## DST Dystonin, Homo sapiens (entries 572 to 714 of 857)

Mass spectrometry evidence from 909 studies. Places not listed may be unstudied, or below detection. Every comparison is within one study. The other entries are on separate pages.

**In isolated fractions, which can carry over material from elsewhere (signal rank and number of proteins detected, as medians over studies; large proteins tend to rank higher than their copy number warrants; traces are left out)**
subventricular zone, extracellular matrix	no. 140 of 700 (1 study)
MRC-5 cells, membranes	no. 170 of 870 (1 study)
substantia nigra pars compacta, neuromelanin granules	no. 200 of 1200 (1 study)
PC-3 cells, membranes	no. 430 of 4600 (1 study)
brain white matter, myelin	no. 450 of 4600 (1 study)
RPE1 cells, chromatin	no. 460 of 4600 (1 study)
MIA PaCa-2 cells, culture medium	no. 380 of 2600 (1 study)
MIA PaCa-2 cells, soluble fraction	no. 330 of 2000 (1 study)
white matter, extracellular vesicles	no. 470 of 3500 (1 study)
HEK293T cells, extracellular vesicles	no. 560 of 4200 (1 study)
L363 cells, cell surface	no. 520 of 3000 (1 study)
cerebral cortex, insoluble fraction	no. 350 of 1200 (1 study)
RPMI 8226 cells, cell surface	no. 620 of 3400 (1 study)
angular gyrus, Sarkosyl-soluble fraction	no. 690 of 4000 (1 study)
glioblastoma cells, mitochondria-associated membranes	no. 1000 of 7500 (1 study)
iPSC-derived motor neurons, synaptosomes	no. 700 of 3300 (1 study)
AMO-1 cells, cell surface	no. 640 of 2600 (1 study)
iPSC-derived cardiac fibroblast matrix, decellularized extracellular matrix	no. 970 of 5700 (1 study)
HEK293 cells, chromatin	no. 900 of 4500 (1 study)
brain, sarkosyl-insoluble fraction	no. 670 of 2500 (1 study)
foreskin fibroblasts, nucleus	no. 1000 of 4500 (1 study)
iPSC-derived astrocytes, extracellular vesicles (Homo sapiens with JC polyomavirus)	no. 970 of 3600 (1 study)
iPSC-derived astrocytes, extracellular vesicles	no. 1000 of 3600 (1 study)
HEK293T cells, REEP5-positive ER membrane vesicles	no. 1100 of 3700 (1 study)
cancer-associated fibroblasts, culture medium	no. 1200 of 4100 (1 study)
HEK293T cells, microsomes	no. 1500 of 6400 (1 study)
colorectal cancer cell lines, culture medium	no. 1200 of 4100 (1 study)
retina, RIPA buffer extract	no. 1300 of 4600 (1 study)

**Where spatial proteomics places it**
plasma membrane	HFFF2 cells, fibroblasts, HEK293 cells
nucleus	CFBE41o- cells

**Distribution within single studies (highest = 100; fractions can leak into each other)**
thyroid cancer cells 100, central nervous system cancer cell lines 60, kidney cancer cell lines 52, biliary tract cancer cell lines 44, down to haematopoietic and lymphoid cancer cell lines 9
thyroid cancer cells 100, central nervous system cancer cell lines 79, kidney cancer cell lines 62, pleura cancer cell lines 60, down to haematopoietic and lymphoid cancer cell lines 18
BT-549 cells 100, HCC1937 cells 58, LCC2 cells 55, HCC1954 cells 45, down to HCC1187 cells 28
HCC1143 cells 100, MDA-MB-157 cells 54, BT-20 cells 42, T47D cells 41, down to CAL-51 cells 20
MDA-MB-231 cells 100, BT-549 cells 60, HCC1937 cells 49, HCC1599 cells 41, down to HCC2157 cells 27
HCC1937 cells 100, SUM185PE cells 75, HCC1599 cells 73, MDA-MB-231 cells 63, down to BT-549 cells 42
hepatic stellate cells 100, liver sinusoidal endothelial cells 55, hepatocytes 14, Kupffer cells 6
foreskin fibroblasts 100, induced pluripotent stem cells 44, embryoid bodies 36
induced pluripotent stem cells 100, HT-29 cells 49, RKO cells 36
foreskin fibroblasts 100, embryoid bodies 47, embryonic stem cells 43
foreskin fibroblasts 100, embryonic stem cells 42, embryoid bodies 40
SD-1 cells 100, SKM-1 cells 20, ML-2 cells 14, NB4 cells 12, down to OCI-AML3 cells 2
RPMI-7951 cells 100, G-361 cells 74, A375 cells 66, SH-4 cells 46, down to SK-MEL-3 cells 36
COG-LL-356h cells 100, CCRF-SB cells 92, BE-13 cells 40, RCH-ACV cells 32, down to MHH-CALL-3 cells 2
SU.86.86 cells 100, COR-L24 cells 51, KYSE-270 cells 10, TT cells 3
SK-N-AS cells 100, HEK293T cells 39, CAL-33 cells 25, Jurkat cells 17
RPE1 cells 100, U2OS cells 63, HCT116 cells 30, HEK293T cells 24
SNU-387 cells 100, HLE cells 70, HLF cells 63, PH5CH hepatocytes 42, down to SNU-182 cells 10
BLM cells 100, NCI-H2030 cells 89, SK-MEL-2 cells 58, SK-MEL-147 cells 52, down to Jurkat cells 5
Panc 10.05 cells 100, SW1990 cells 63, MIA PaCa-2 cells 60, AsPC-1 cells 50, down to HPAC cells 13
U2OS cells 100, A549 cells 52, GAMG cells 39, HEK293 cells 18, down to Jurkat cells 1
SNU-387 cells 100, HLE cells 71, HLF cells 64, PH5CH-LTm cells 54, down to SNU-182 cells 10
ES-2 cells 100, SK-OV-3 cells 78, A2780 cells 68, KURAMOCHI cells 53, down to IGROV1 cells 17

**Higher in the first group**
dBET6-resistant vs parental [human A1847 ovarian cancer cells]: 2x (n=4)
thalidomide-degrader-resistant vs parental [human A1847 ovarian cancer cells]: 1.8x (n=4)
colorectal cancer vs adenoma [colorectal carcinoma tissue vs colorectal adenoma tissue]: 1.9x (n=30)
14 days of differentiation (PBS) vs undifferentiated [human neural stem cells differentiated in culture for 14 days vs human neural stem cells in culture]: 2.2x (n=3)
30 days of differentiation vs undifferentiated stem cells [human neocortex-derived neuroepithelial stem cell cultures]: 3.6x (n=3)
60 days of differentiation vs undifferentiated stem cells [human neocortex-derived neuroepithelial stem cell cultures]: 5.9x (n=3)
90 days of differentiation vs undifferentiated stem cells [human neocortex-derived neuroepithelial stem cell cultures]: 5.8x (n=3)
120 days of differentiation vs undifferentiated stem cells [human neocortex-derived neuroepithelial stem cell cultures]: 2.8x (n=2)
doxycycline-induced EWSR1-FLI1 knockdown vs untreated [human EW-22 Ewing sarcoma cells with doxycycline-inducible EWSR1-FLI1 shRNA]: 1.9x (n=3)
neoplastic parenchyma vs histologically healthy acinar parenchyma [microdissected parenchymal regions of pancreas from pancreatic ductal adenocarcinoma patients]: 1.8x (n=9)
ADAM12S overexpression vs ZsGreen control [human H1688 small cell lung cancer cells stably expressing ZsGreen]: 1.9x (n=3)
chronic heat stress 39 °C for 4 days vs 37 °C, wild type [human HEK293T cells]: 1.7x (n=3)
chronic heat stress 39 °C for 4 days vs 37 °C, Hsp90α knockout [human HEK293T cells]: 1.6x (n=3)
chronic heat stress 39 °C for 4 days vs 37 °C, Hsp90β knockout [human HEK293T cells]: 1.5x (n=3)
HNF4A SUMO consensus motif mutant (K365R, D367A) vs wild type, at day 9 [hepatic progenitor cells (day 9 of differentiation) derived from human embryonic stem cells]: 1.6x (n=4)
PSTK knockout vs wild type, both treated with BSO [human HT-1080 cells]: 1.7x (n=5)
replicative senescent vs proliferative [NP-40-soluble fraction of human IMR90 lung fibroblasts]: 1.5x (n=4)
Inflachromene (5 days) vs untreated [proliferative early-passage human IMR90 lung fibroblasts]: 1.8x (n=3)
induced hepatocytes vs iPSCs, both control [induced hepatocytes differentiated from human iPSCs in culture vs human induced pluripotent stem cells]: 1.8x (n=5)
Ngn2-induced neurons (18 days) vs hiPSCs [human hiPSC-derived Ngn2-induced neurons vs human hiPSCs]: 6.3x (n=2)
day 8 vs day 0 of neuronal differentiation [H9 human embryonic stem cells differentiating into induced neurons by NGN2 induction]: 1.5x (n=2)
day 10 vs day 0 of neuronal differentiation [H9 human embryonic stem cells differentiating into induced neurons by NGN2 induction]: 1.7x (n=2)
day 12 vs day 0 of neuronal differentiation [H9 human embryonic stem cells differentiating into induced neurons by NGN2 induction]: 1.8x (n=2)
9 days of differentiation vs undifferentiated iPSCs [human iPSC-derived NGN2-induced glial-free excitatory neurons (igNeurons) differentiated from iPSCs]: 4.2x (n=3)
day 40 neurons vs undifferentiated iPSCs [human iPSC-derived NGN2-induced glial-free excitatory neurons (igNeurons) differentiated from iPSCs]: 7.6x (n=3)
day 7 of neuronal induction vs undifferentiated iPSCs [human iPSC-derived cells carrying doxycycline-inducible NGN2, cultured feeder-free]: 4.8x (n=3)
day 14 of neuronal induction vs undifferentiated iPSCs [human iPSC-derived cells carrying doxycycline-inducible NGN2, cultured feeder-free]: 2.6x (n=3)
day 60 vs day 5 of maturation, wild type [human iPSC-derived cardiomyocytes]: 3.1x (n=3)
day 60 vs day 5 of maturation, cTnC D65A mutant [human iPSC-derived cardiomyocytes]: 2.6x (n=3)
day 17 of differentiation vs day 0 [human induced pluripotent stem cells differentiated into keratinocytes in culture]: 1.8x (n=5)
passage 0 vs day 17 of differentiation [human induced pluripotent stem cells differentiated into keratinocytes in culture]: 1.6x (n=5)
day 3 of neuronal differentiation vs undifferentiated iPSCs [human KOLF2.1J iPSCs differentiated into neurons in culture]: 2.4x (n=5)
day 7 of neuronal differentiation vs undifferentiated iPSCs [human KOLF2.1J iPSCs differentiated into neurons in culture]: 5.5x (n=5)
day 10 of neuronal differentiation vs undifferentiated iPSCs [human KOLF2.1J iPSCs differentiated into neurons in culture]: 5.2x (n=5)
day 14 of neuronal differentiation vs undifferentiated iPSCs [human KOLF2.1J iPSCs differentiated into neurons in culture]: 4.6x (n=5); this study has 2 more such comparisons
day 3 vs day 0 of doxycycline-induced NGN3 differentiation [human NGN3-inducible iPSC-derived neurons (NGN3m line) differentiated in culture]: 1.6x (n=3)
day 5 vs day 0 of doxycycline-induced NGN3 differentiation [human NGN3-inducible iPSC-derived neurons (NGN3m line) differentiated in culture]: 12x (n=3)
day 5 vs day 3 of doxycycline-induced NGN3 differentiation [human NGN3-inducible iPSC-derived neurons (NGN3m line) differentiated in culture]: 7.2x (n=3)
day 11 of differentiation vs day 0 iPSCs [human Ff-I01 iPSCs differentiated into hepatocyte-like cells in 2D culture]: 1.9x (n=3)
day 13 of differentiation vs day 0 iPSCs [human Ff-I01 iPSCs differentiated into hepatocyte-like cells in 2D culture]: 2.5x (n=3)
day 17 of differentiation vs day 0 iPSCs [human Ff-I01 iPSCs differentiated into hepatocyte-like cells in 2D culture]: 2.7x (n=2)
day 21 of differentiation vs day 0 iPSCs [human Ff-I01 iPSCs differentiated into hepatocyte-like cells in 2D culture]: 3.3x (n=3)
apical-out suspension culture vs Matrigel culture, both in differentiation medium for 6 days [human jejunal enteroids derived from adult stem cells]: 2.4x (n=4)
differentiation day 3 (72 h) vs proliferating myoblasts (day -1) [immortalized human KM155C25 skeletal muscle satellite cells]: 1.3x (n=3)
differentiation day 4 (96 h) vs proliferating myoblasts (day -1) [immortalized human KM155C25 skeletal muscle satellite cells]: 1.3x (n=3)
hepatocellular carcinoma tumor vs adjacent non-tumor tissue [liver tissue from patients with hepatocellular carcinoma]: 1.9x (n=124)
hepatocellular carcinoma vs intrahepatic cholangiocarcinoma on normal liver [fresh-frozen tumour tissue from patients with liver or bile duct cancers]: 3x (n=6)
severe alcohol-related hepatitis vs healthy liver [RIPA-soluble protein fraction of human liver tissue]: 2x (n=11)
day 15 of differentiation vs day 0, wild type [human LUHMES cells differentiated towards neurons in culture]: 4.1x (n=3)
squamous cell carcinoma vs adenocarcinoma [early-stage non-small cell lung cancer tumours]: 3.4x (n=32)
long-term estrogen-deprived (LTED) cells in their own estrogen-free medium vs parental cells in normal medium [human MCF7 breast cancer cells]: 1.5x (n=3)
palbociclib (7 days) vs DMSO, in serum-containing medium [human MDA-MB-231 breast cancer cells]: 1.4x (n=2)
palbociclib (7 days) vs DMSO, serum-free medium for the last 24 h [human MDA-MB-231 breast cancer cells]: 1.3x (n=3)
PMA (96 h) vs untreated [human MO3.13 oligodendroglial cell line]: 1.6x (n=3)
PMA vs untreated [human MO3.13 oligodendroglial cell line]: 1.9x (n=3)
day 10 vs day 1 of differentiation, without IGF1 [primary human myotubes differentiated in culture from skeletal muscle myoblasts in serum-free medium]: 1.9x (n=4)
day 10 vs day 1 of differentiation, with IGF1 [primary human myotubes differentiated in culture from skeletal muscle myoblasts in serum-free medium]: 1.9x (n=4)
ZNF217 knockout vs wild type [human RC-K8 lymphoma cell clones]: 1.7x (n=4)
day 3 vs day 0 of neuronal induction, 2D culture [human ReNcell neural stem cells differentiated into neurons]: 1.7x (n=2)
day 8 vs day 0 of neuronal induction, 2D culture [human ReNcell neural stem cells differentiated into neurons]: 1.7x (n=2)
day 18 vs day 0 of neuronal induction, 2D culture [human ReNcell neural stem cells differentiated into neurons]: 1.7x (n=2)
48 h after enzymatic dissociation vs undissociated monolayer [human induced pluripotent stem cell-derived retinal pigment epithelium monolayers]: 1.4x (n=3)
KSFM vs MEM culture medium in RWPE-1 cells [human RWPE-1 benign prostate epithelial cells]: 2x (n=3)
10 µM TBBPA vs DMSO (8 days) [in vitro differentiated human SGBS adipocytes]: 1.9x (n=4)
retinoic acid (7 days) vs vehicle [human SH-SY5Y neuroblastoma cells]: 2.2x (n=3)
differentiated vs undifferentiated, wild type [human SH-SY5Y neuroblastoma cells]: 2.6x (n=3)
FT671 vs DMSO, undifferentiated [human SH-SY5Y neuroblastoma cells]: 2x (n=3)
retinoic acid in 10% FBS for 6 days vs undifferentiated [human SH-SY5Y neuroblastoma cells]: 1.7x (n=3)
retinoic acid then retinoic acid plus TPA in 10% FBS for 6 days vs undifferentiated [human SH-SY5Y neuroblastoma cells]: 1.7x (n=3)
2 days after wounding vs 1 day after wounding [full-thickness skin biopsies from leg wounds of healthy older adults]: 1.4x (n=14)
TBXT-inhibiting DARPin D4 vs control DARPin E3_5, both with non-targeting sgRNA [human UM-Chor1 chordoma cells expressing Cas9]: 1.5x (n=3)

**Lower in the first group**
22Rv1 prostate cancer cells vs benign RWPE-1 cells, both in MEM [human 22Rv1 prostate cancer cells vs human RWPE-1 benign prostate epithelial cells]: 1.5x (n=3)
IFNα (500 U/ml, 16 h) vs no IFNα, in V5-EGFP expressing cells [human A549 cells expressing doxycycline-induced V5-tagged proteins]: 1.5x (n=3)
EBV infection (2 days) vs uninfected [primary B cells isolated from human peripheral blood and cultured]: 1.3x (n=3)
adipogenic differentiation (14 days) vs undifferentiated [human bone marrow-derived mesenchymal stromal cells expanded in culture]: 2.3x (n=5)
triple-negative breast tumor vs matched adjacent non-tumor tissue [surgically resected breast tissue from patients with triple-negative breast cancer]: 1.6x (n=9)
SARS-CoV infection vs mock, both vehicle-treated [primary normal human bronchial epithelial cells (NHBE) grown in culture]: 1.9x (n=6)
SARS-CoV-2 infection vs mock, both vehicle-treated [primary normal human bronchial epithelial cells (NHBE) grown in culture]: 2.2x (n=6)
RS-35d (20 µM, 24 h) vs DMSO vehicle [human BxPC-3 pancreatic ductal adenocarcinoma cells]: 8.6x (n=3)
cortical organoids (BrainPhys medium) vs undifferentiated iPSCs [10-week cortical organoids differentiated from human induced pluripotent stem cells vs human induced pluripotent stem cells (UCLiOO017-A-1 line)]: 2.4x (n=3)
UVA irradiation (7 days) vs unirradiated [primary normal human epidermal keratinocytes (NHEK) expanded in culture]: 2x (n=3)
HSV-1 infection 72 h vs 0 h [human gingival fibroblasts cultured in vitro]: 1.5x (n=3)
indisulam (24 h) vs DMSO [human HCT116 cells]: 1.8x (n=6)
MLN4924 (2 µM, 24 h) vs DMSO [human HEK293T cells]: 1.6x (n=3)
HCMV infection (48 h) vs mock, in wild-type cells [human HFF-1 foreskin fibroblasts]: 1.8x (n=4)
HCMV infection (72 h) vs mock, in wild-type cells [human HFF-1 foreskin fibroblasts]: 1.6x (n=4)
HCMV infection (48 h) vs mock, in ZAP knockout cells [human HFF-1 foreskin fibroblasts]: 1.7x (n=4)
HCMV infection (72 h) vs mock, in ZAP knockout cells [human HFF-1 foreskin fibroblasts]: 1.6x (n=4)
monkeypox virus infection (24 h) vs mock infection (24 h) [human HFF-1 foreskin fibroblast cells]: 1.9x (n=5)
MVA infection (18 h) vs mock-infected [human HFFF-TERT telomerase-immortalised foreskin fibroblasts]: 1.3x (n=2)